ilvA1 threonine ammonia-lyase in Haloferax volcanii

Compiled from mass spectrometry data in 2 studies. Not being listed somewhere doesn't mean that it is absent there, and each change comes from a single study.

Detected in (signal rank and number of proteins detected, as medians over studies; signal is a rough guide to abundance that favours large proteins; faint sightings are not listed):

- cultured cells	#680 of 2200 (1 study)

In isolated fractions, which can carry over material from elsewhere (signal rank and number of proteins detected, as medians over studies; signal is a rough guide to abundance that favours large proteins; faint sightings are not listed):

- cultured cells, soluble fraction	#180 of 2200 (1 study)
- cultured cells, membranes	#530 of 2200 (1 study)